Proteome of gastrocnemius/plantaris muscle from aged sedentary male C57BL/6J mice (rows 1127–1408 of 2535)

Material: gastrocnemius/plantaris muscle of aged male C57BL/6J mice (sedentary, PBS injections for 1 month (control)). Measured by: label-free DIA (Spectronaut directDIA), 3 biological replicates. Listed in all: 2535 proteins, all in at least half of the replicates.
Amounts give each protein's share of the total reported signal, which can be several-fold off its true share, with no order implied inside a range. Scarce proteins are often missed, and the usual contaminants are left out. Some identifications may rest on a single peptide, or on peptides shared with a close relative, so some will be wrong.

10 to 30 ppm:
• Aarsd1
• Abcb7
• Abhd11
• Ablim1
• Acot9
• Acsl3
• Acss1
• Actr3
• Adamts1
• Ado
• Adrm1
• Agpat1
• Ahsa1
• Aimp2
• Alad
• Aldoc
• Angptl7
• Ank2
• Ank3
• Ano10
• Anxa3
• Ap1b1
• Apoa4
• Apool
• Aqp1
• Arfgap2
• Armt1
• Arpc1a
• Atad3a
• Atp13a1
• Atp1b3
• Bckdha
• Bckdhb
• Bckdk
• Bola1
• Btf3
• Cab39
• Cand1
• Canx
• Capg
• Capn3
• Cars1
• Cavin3
• Cct5
• Cept1
• Cfh
• Chmp1a
• Chmp4b
• Clpp
• Cnpy2
• Col1a2
• Comp
• Copb1
• Copb2
• Cops5
• Cops7a
• Coq10b
• Coq5
• Coq7
• Cox20
• Crip2
• Crk
• Crkl
• Csnk2b
• Csrp1
• Ctbp1
• Cul2
• Cyrib
• Czib
• Ddah2
• Ddx6
• Denr
• Derl1
• Dglucy
• Dhrs11
• Dhrs7
• Dnaja4
• Dnajb4
• Dnajc3
• Dpp3
• Dync1li1
• Ehd1
• Eif2s2
• Eif3b
• Eif3d
• Eif3e
• Eif3g
• Eif3k
• Eif6
• Elavl1
• Endog
• Ephx1
• Erh
• Erp44
• Etf1
• Fahd1
• Fam162a
• Fam210a
• Farsa
• Farsb
• Fbxo40
• Fdps
• Fdx1
• Fermt2
• Fetub
• Fhod1
• Fn1
• Gcdh
• Gfm1
• Ghitm
• Glrx
• Gphn
• Gspt1
• Gstk1
• Gstm4
• H2az1/H2az2
• Hmga1
• Hmgcl
• Hnrnph1
• Hras
• Hspa12b
• Hspb3
• Hsph1
• Inmt
• Ipo5
• Kars1
• Kcnj11
• Kcnma1
• Kyat1
• L2hgdh
• Lasp1
• Letm1
• Lman1
• Lman2
• Lmnb2
• Lrrc59
• Lypla2
• Lyrm4
• Man2a2
• Maoa
• Map2k2
• Map2k4
• Mapk3
• Mavs
• Mccc2
• Mcu
• Memo1
• Mesd
• Metap1
• Metap2
• Mettl26
• Mfge8
• Micos10
• Micos13
• Minpp1
• Mlec
• Mmab
• Mospd1
• Mrpl38
• Mrps5
• Mtap
• Mtdh
• Mtm1
• Mtx1
• Mup18/Mup6/Mup11
• Mustn1
• Myh10
• Myo18a
• Nae1
• Nans
• Napg
• Naxd
• Ncstn
• Nedd4
• Nfu1
• Nit2
• Nono
• Npm1
• Nptn
• Nt5dc3
• Nudt2
• Nudt3
• Nudt6
• Ociad2
• Opa3
• Oplah
• Osbp
• Ostn
• Pa2g4
• Pafah1b2
• Paip1
• Pcyox1
• Pcyt1a
• Pcyt2
• Pelo
• Pepd
• Pfkfb1
• Pin1
• Pitpna
• Plg
• Pmm2
• Pmpca
• Pmpcb
• Ppa2
• Ppif
• Ppp2r5a
• Prdx4
• Preb
• Prkaa2
• Prkar1a
• Prkcq
• Prkcsh
• Prpf8
• Prpsap2
• Psma2
• Psmb2
• Psmd4
• Psmd5
• Psmd7
• Psmd9
• Psme1
• Pter
• Ptgr3
• Q8VE95 UPF0598 protein C8orf82 homolog
• Rabggta
• Ranbp1
• Rcsd1
• Rmdn1
• Rnf123
• Rpl21
• Rpl39
• Rtcb
• Ruvbl2
• S100a6
• Sar1a
• Scn4a
• Scrn2
• Sec11a
• Serpinb1a
• Sfxn3
• Sgcb
• Skp1
• Slc27a1
• Slc2a4
• Slc4a1
• Smpx
• Spcs1
• Spcs2
• Srp54
• Srprb
• Srsf1
• St13
• Stt3a
• Sun2
• Tapt1
• Tars1
• Tgfbi
• Them6
• Thnsl2
• Thop1
• Tln2
• Tmem126a
• Tmem70
• Tmx2
• Tnc
• Tom1
• Tom1l2
• Tpp1
• Trpm6
• Tubal3
• Txlnb
• Txnrd2
• Ubac1
• Ube2b
• Ube2r2
• Ufd1
• Vamp3
• Vkorc1l1
• Vps25
• Vps26a
• Vps29
• Yif1b